CD630_11250 (Nitroreductase-family protein) in Clostridioides difficile [Q18AY4]

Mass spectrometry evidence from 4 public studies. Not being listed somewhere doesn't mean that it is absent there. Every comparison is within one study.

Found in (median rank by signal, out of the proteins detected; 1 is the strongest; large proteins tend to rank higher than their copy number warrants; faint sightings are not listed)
• cultured cells (Clostridioides difficile with Agathobacter rectalis)	#210 of 1700 (1 study)
• cultured cells	#330 of 1600 (3 studies, 120 to 510)

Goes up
• Clostridioides difficile 630 grown anaerobically in mGAM medium; co-culture with Agathobacter rectalis vs mono-culture: 1.7-fold (n=4)

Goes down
• spores of Clostridioides difficile 630 vs vegetative cells of Clostridioides difficile 630 grown in culture; spores vs vegetative cells: 4.7-fold (n=3)